RNA-binding protein Y14A (Y14A) in Oryza sativa

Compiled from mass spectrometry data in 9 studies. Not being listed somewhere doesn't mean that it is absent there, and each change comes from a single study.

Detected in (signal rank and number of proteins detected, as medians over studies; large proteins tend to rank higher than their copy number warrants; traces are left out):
* leaf; no. 1200 of 6200 (5 studies, 570 to 4500)
* anther; no. 720 of 1600 (1 study)
* shoot; no. 1400 of 4300 (1 study)
* shoot (Oryza sativa with Rhizoctonia solani); no. 1400 of 4300 (1 study)
* leaf (Oryza sativa with Magnaporthe oryzae); no. 1100 of 2300 (1 study)
* seed; no. 2000 of 6000 (1 study)
* seedling; no. 1900 of 4200 (1 study)

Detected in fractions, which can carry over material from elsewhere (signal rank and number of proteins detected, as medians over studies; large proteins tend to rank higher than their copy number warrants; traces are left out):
* leaf, plasma membrane; no. 550 of 2000 (1 study)

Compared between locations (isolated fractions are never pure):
* seed vs leaf, in Oryza sativa: 2.9× higher (n=3)